**Glycine max DEP domain-containing protein (LOC100820242)**

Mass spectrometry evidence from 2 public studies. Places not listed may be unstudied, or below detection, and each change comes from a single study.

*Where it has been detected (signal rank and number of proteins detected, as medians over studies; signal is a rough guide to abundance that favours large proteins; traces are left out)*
  root | #2800 of 5500 (1 study)
  leaf | #4300 of 7200 (1 study)

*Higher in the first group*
  flooding (2 days) vs non-flooded, in wild type, in roots including hypocotyl of 4-day-old soybean seedlings, cultivar Enrei: 1.6x (n=3)